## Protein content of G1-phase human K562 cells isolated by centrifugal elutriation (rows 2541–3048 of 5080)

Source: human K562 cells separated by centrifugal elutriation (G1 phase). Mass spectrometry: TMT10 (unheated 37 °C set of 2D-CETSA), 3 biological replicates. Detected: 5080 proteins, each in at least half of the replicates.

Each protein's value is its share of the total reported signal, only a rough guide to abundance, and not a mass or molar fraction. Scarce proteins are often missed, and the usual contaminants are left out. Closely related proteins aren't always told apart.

| gene | amount (ppm) |
| --- | --- |
| HIP1R | 77 |
| YBX3 | 77 |
| SLC25A6 | 77 |
| NUF2 | 77 |
| SNRPE | 77 |
| SURF6 | 77 |
| RNF2 | 77 |
| GYG1 | 76 |
| GNAI3 | 76 |
| RABGGTB | 76 |
| EXOC3 | 76 |
| PBRM1 | 76 |
| GNL3 | 76 |
| RPP40 | 76 |
| CDC42 | 76 |
| MRPS7 | 76 |
| SATB2 | 76 |
| FAM120B | 76 |
| NIT1 | 76 |
| RFX1 | 76 |
| CHRAC1 | 76 |
| ARFGAP1 | 76 |
| ARHGAP17 | 76 |
| SLC1A5 | 75 |
| AAGAB | 75 |
| NRAS | 75 |
| C12orf57 | 75 |
| KMT2A | 75 |
| ORC4 | 75 |
| P3H1 | 75 |
| SRSF2 | 75 |
| PRPF38A | 75 |
| COPS7A | 75 |
| URM1 | 75 |
| PCNT | 75 |
| EYA3 | 75 |
| HLTF | 75 |
| CTDP1 | 75 |
| FMNL1 | 74 |
| YJU2 | 74 |
| MT2A | 74 |
| ATP5PO | 74 |
| IMPDH1 | 74 |
| ZC3H14 | 74 |
| MED23 | 74 |
| EMG1 | 74 |
| FAM120A | 74 |
| ANKZF1 | 74 |
| GPATCH11 | 74 |
| IKBKB | 74 |
| ABHD14B | 74 |
| SMC5 | 74 |
| EML2 | 74 |
| XPNPEP3 | 74 |
| PDCD6 | 74 |
| DR1 | 74 |
| BUB1 | 74 |
| COG7 | 74 |
| RILPL1 | 74 |
| RAB2A | 74 |
| HDAC3 | 74 |
| DMAP1 | 73 |
| WDR43 | 73 |
| CHUK | 73 |
| UTP6 | 73 |
| ADO | 73 |
| KSR1 | 73 |
| CDC42BPA | 73 |
| VPS50 | 73 |
| ARL1 | 73 |
| ATP5MG | 73 |
| ARAP1 | 73 |
| HACL1 | 73 |
| YLPM1 | 73 |
| SPC24 | 72 |
| CRNKL1 | 72 |
| ZNF428 | 72 |
| MAN2B1 | 72 |
| WDR75 | 72 |
| THEMIS2 | 72 |
| ZW10 | 72 |
| RPL26 | 72 |
| CDK9 | 72 |
| FBXO30 | 72 |
| NT5DC2 | 72 |
| PRKAA1 | 72 |
| MTA1 | 72 |
| UXT | 72 |
| LARP4 | 72 |
| NDRG3 | 72 |
| KIF1B | 72 |
| APOBR | 72 |
| TRIP4 | 72 |
| BRK1 | 72 |
| MANBA | 72 |
| MYBBP1A | 71 |
| CC2D1B | 71 |
| PSMF1 | 71 |
| NUDT19 | 71 |
| CDK5RAP2 | 71 |
| WDR33 | 71 |
| RAP1B | 71 |
| KIF22 | 71 |
| SHPK | 71 |
| PPP1R18 | 71 |
| ZBTB8OS | 71 |
| TMEM214 | 71 |
| ARAF | 71 |
| SELENOH | 71 |
| YTHDF3 | 71 |
| SMYD3 | 71 |
| PIK3CB | 70 |
| MPG | 70 |
| ATG7 | 70 |
| VPS35L | 70 |
| POFUT1 | 70 |
| MMAB | 70 |
| EPHX2 | 70 |
| BCL10 | 70 |
| RPN2 | 70 |
| ARL8A | 70 |
| SRGAP2 | 70 |
| INPP5B | 70 |
| NCAPG2 | 70 |
| TLN2 | 70 |
| GNA11 | 70 |
| CHCHD5 | 70 |
| AURKA | 70 |
| SUGP1 | 70 |
| USP11 | 70 |
| ABHD10 | 70 |
| DNAJC6 | 70 |
| ADPRS | 70 |
| SH3GLB1 | 70 |
| MAP3K7 | 70 |
| SNX17 | 70 |
| DDX49 | 70 |
| DNAJC17 | 69 |
| PDCD2L | 69 |
| TRAPPC4 | 69 |
| SEC23A | 69 |
| MLXIP | 69 |
| TRAPPC8 | 69 |
| CENPE | 69 |
| MEMO1 | 69 |
| FBXO4 | 69 |
| SH3GLB2 | 69 |
| RFK | 69 |
| MOCS2 | 69 |
| HELLS | 69 |
| SMC6 | 69 |
| C11orf54 | 69 |
| SRSF11 | 68 |
| TAF6 | 68 |
| ACAA1 | 68 |
| ATL2 | 68 |
| MRPL48 | 68 |
| CCDC134 | 68 |
| VPS45 | 68 |
| MRPL43 | 68 |
| DCTD | 68 |
| ZNF706 | 68 |
| UBE2G1 | 68 |
| CFL2 | 68 |
| DNAJC3 | 68 |
| TRNT1 | 68 |
| POLR2E | 68 |
| AHCYL1 | 68 |
| DCTN6 | 68 |
| MCRIP1 | 68 |
| UTP4 | 68 |
| AMD1 | 68 |
| ENDOG | 68 |
| RLIG1 | 68 |
| STT3A | 68 |
| MRPL47 | 68 |
| GABPB1 | 68 |
| EIF4ENIF1 | 68 |
| BAG5 | 68 |
| EXOC6 | 68 |
| SREK1 | 67 |
| EARS2 | 67 |
| FNTB | 67 |
| SCAF1 | 67 |
| FTO | 67 |
| STOML2 | 67 |
| PUDP | 67 |
| SCAMP3 | 67 |
| ALMS1 | 67 |
| PURA | 67 |
| VPS51 | 67 |
| MPHOSPH10 | 67 |
| CWC27 | 67 |
| BRD2 | 67 |
| KTI12 | 67 |
| SF3B4 | 67 |
| FRA10AC1 | 67 |
| NANP | 67 |
| SPRYD4 | 67 |
| PWP2 | 67 |
| SCYL1 | 67 |
| PPP1R9B | 66 |
| SACM1L | 66 |
| MRPL22 | 66 |
| TMA7 | 66 |
| PHKB | 66 |
| EEF2K | 66 |
| CFAP20 | 66 |
| YDJC | 66 |
| RBM33 | 66 |
| TIMM10 | 66 |
| DEF6 | 66 |
| ORC3 | 66 |
| PAXX | 66 |
| CNOT9 | 66 |
| ILKAP | 66 |
| UBE2H | 65 |
| NNT | 65 |
| EIF4G3 | 65 |
| RPP38 | 65 |
| WDR91 | 65 |
| PCYT1A | 65 |
| NOP16 | 65 |
| NEDD4 | 65 |
| FSAF1 | 65 |
| LAMTOR3 | 65 |
| NDRG2 | 65 |
| SF3B5 | 65 |
| RRP12 | 65 |
| MOB2 | 65 |
| ARF6 | 65 |
| MTOR | 65 |
| QTRT2 | 65 |
| POU2F1 | 65 |
| C1orf52 | 65 |
| STXBP3 | 65 |
| PBX2 | 65 |
| OPLAH | 65 |
| MRPL58 | 65 |
| SRFBP1 | 65 |
| CHEK1 | 65 |
| OARD1 | 65 |
| MAPRE2 | 64 |
| LMO2 | 64 |
| PTGR2 | 64 |
| MON1B | 64 |
| SSU72 | 64 |
| LMAN2 | 64 |
| UBA3 | 64 |
| OXR1 | 64 |
| CDKAL1 | 64 |
| GNAS | 64 |
| BOP1 | 64 |
| SZRD1 | 64 |
| SKA3 | 64 |
| SLX9 | 64 |
| KIDINS220 | 64 |
| TIPIN | 64 |
| MRPS6 | 64 |
| PAK4 | 64 |
| THADA | 64 |
| BCAR1 | 64 |
| GTPBP10 | 64 |
| OXSM | 64 |
| GALK2 | 64 |
| CNST | 64 |
| MRPS18B | 64 |
| NUSAP1 | 64 |
| VPS37B | 63 |
| PRKRA | 63 |
| SAP18 | 63 |
| SLC27A2 | 63 |
| DUSP3 | 63 |
| MED12 | 63 |
| MAPK3 | 63 |
| IMMT | 63 |
| EGLN1 | 63 |
| MAPDA | 63 |
| H2AZ1 | 63 |
| ATP6V1F | 63 |
| VPS26C | 63 |
| MED24 | 63 |
| DPM1 | 63 |
| TCF12 | 63 |
| PTPN9 | 63 |
| RAF1 | 63 |
| CCNB2 | 63 |
| FRYL | 63 |
| DDX47 | 63 |
| MLYCD | 63 |
| NT5C3A | 63 |
| RSBN1L | 63 |
| SNX8 | 63 |
| ISOC2 | 63 |
| UBE3C | 63 |
| IBA57 | 62 |
| TANGO6 | 62 |
| IRF2BPL | 62 |
| GGA3 | 62 |
| KIF14 | 62 |
| OXNAD1 | 62 |
| SMG7 | 62 |
| EFHD1 | 62 |
| ANKS1A | 62 |
| BUD31 | 62 |
| SDHAF3 | 62 |
| ISCA2 | 62 |
| MOB4 | 62 |
| DUS2 | 62 |
| FLOT1 | 62 |
| TBL3 | 62 |
| CCNDBP1 | 62 |
| NOC3L | 62 |
| ZNF622 | 62 |
| SRSF5 | 62 |
| NSUN6 | 62 |
| SLC16A1 | 62 |
| TOP2B | 62 |
| GSTM2 | 61 |
| ARL15 | 61 |
| RIOK2 | 61 |
| HELZ | 61 |
| FANCD2 | 61 |
| NAPRT | 61 |
| SLC25A1 | 61 |
| IKZF1 | 61 |
| XPO6 | 61 |
| GTPBP1 | 61 |
| USP4 | 61 |
| NOPCHAP1 | 61 |
| BCL2L13 | 61 |
| POLR1D | 61 |
| TRAPPC11 | 61 |
| HYPK | 61 |
| OSBPL8 | 61 |
| NTPCR | 61 |
| BCKDHA | 61 |
| LIMS1 | 61 |
| NOL9 | 61 |
| WIZ | 61 |
| PIKFYVE | 61 |
| ELF1 | 61 |
| VAPB | 61 |
| KBTBD2 | 61 |
| STK4 | 60 |
| PRKRIP1 | 60 |
| GRWD1 | 60 |
| ANAPC2 | 60 |
| SON | 60 |
| TSSC4 | 60 |
| PSTPIP2 | 60 |
| MRPS12 | 60 |
| IRF3 | 60 |
| ZNHIT2 | 60 |
| POLR2D | 60 |
| VDAC2 | 60 |
| APPL1 | 60 |
| TOE1 | 60 |
| AIDA | 60 |
| TAL1 | 60 |
| EIF1AD | 60 |
| ARIH2 | 60 |
| SORBS1 | 60 |
| SELENOF | 60 |
| CASP10 | 60 |
| RBM22 | 60 |
| MRPL41 | 60 |
| UBR7 | 60 |
| MRPS2 | 60 |
| IVNS1ABP | 60 |
| RNF14 | 60 |
| HUS1 | 59 |
| GSK3A | 59 |
| IGF2BP2 | 59 |
| DNASE2 | 59 |
| CTSS | 59 |
| FXN | 59 |
| RARS2 | 59 |
| CXorf38 | 59 |
| CHID1 | 59 |
| POM121 | 59 |
| MSH3 | 59 |
| CDK7 | 59 |
| RFC1 | 59 |
| TRIAP1 | 59 |
| NDE1 | 59 |
| FLYWCH2 | 59 |
| EHMT2 | 59 |
| RWDD4 | 59 |
| EXOSC5 | 59 |
| TGS1 | 58 |
| FNTA | 58 |
| FKBP8 | 58 |
| POTEJ | 58 |
| TOR1A | 58 |
| STRN4 | 58 |
| RPRD2 | 58 |
| INTS7 | 58 |
| MYO1D | 58 |
| NDUFV1 | 58 |
| NAGK | 58 |
| ITPKA | 58 |
| VARS2 | 58 |
| CDK5RAP3 | 58 |
| MRPS11 | 58 |
| NDUFAF7 | 58 |
| PPP2R5A | 58 |
| FOXRED1 | 58 |
| GNS | 58 |
| OXCT1 | 58 |
| HIF1AN | 58 |
| FUCA2 | 58 |
| SSNA1 | 58 |
| PHB1 | 58 |
| MRPS15 | 58 |
| COA4 | 58 |
| TIMM9 | 58 |
| AK6 | 58 |
| MTERF3 | 57 |
| CYB5R4 | 57 |
| PYCR3 | 57 |
| SPTLC1 | 57 |
| NCOA6 | 57 |
| FXR2 | 57 |
| MED4 | 57 |
| COPE | 57 |
| STIM1 | 57 |
| NAT1 | 57 |
| ACAD8 | 57 |
| VAMP7 | 57 |
| PES1 | 57 |
| ANAPC4 | 57 |
| ERI3 | 57 |
| COMMD6 | 57 |
| AKAP1 | 56 |
| MRPL3 | 56 |
| DTL | 56 |
| AKT1S1 | 56 |
| PPCS | 56 |
| ARL8B | 56 |
| UFM1 | 56 |
| NAB2 | 56 |
| BCKDHB | 56 |
| DDAH2 | 56 |
| XPO4 | 56 |
| SAR1B | 56 |
| CHCHD3 | 56 |
| POLD2 | 56 |
| GPALPP1 | 56 |
| PFDN4 | 56 |
| MYH14 | 56 |
| TNPO2 | 56 |
| FKBP9 | 56 |
| CDK4 | 56 |
| DDA1 | 55 |
| CNOT11 | 55 |
| STAT5B | 55 |
| GLRX5 | 55 |
| PXK | 55 |
| UBN1 | 55 |
| TAF9 | 55 |
| H2BC20P | 55 |
| GTF2E2 | 55 |
| EIF4E2 | 55 |
| CSNK1D | 55 |
| DAP | 55 |
| VPS72 | 55 |
| SEC61B | 55 |
| CTU1 | 55 |
| PTBP3 | 55 |
| PALS2 | 55 |
| PRPSAP1 | 55 |
| STAT2 | 55 |
| FBXL20 | 54 |
| WDR6 | 54 |
| PPP1R14B | 54 |
| DHCR24 | 54 |
| BLOC1S2 | 54 |
| GIT1 | 54 |
| PHF14 | 54 |
| SMN1 | 54 |
| FNBP1 | 54 |
| GET3 | 54 |
| BAIAP2 | 54 |
| WIPF3 | 54 |
| WARS2 | 54 |
| EHMT1 | 54 |
| GPN1 | 54 |
| ENY2 | 54 |
| PKN2 | 54 |
| CRBN | 54 |
| GATC | 54 |
| NXF1 | 54 |
| EMC8 | 54 |
| DPCD | 54 |
| BCAS2 | 54 |
| PRKCQ | 54 |
| GPCPD1 | 54 |
| ESYT2 | 54 |
| OTUD6B | 53 |
| CHURC1 | 53 |
| PHF6 | 53 |
| GPD1L | 53 |
| HMBOX1 | 53 |
| EXOC7 | 53 |
| C8orf33 | 53 |
| SFSWAP | 53 |
| PDPK1 | 53 |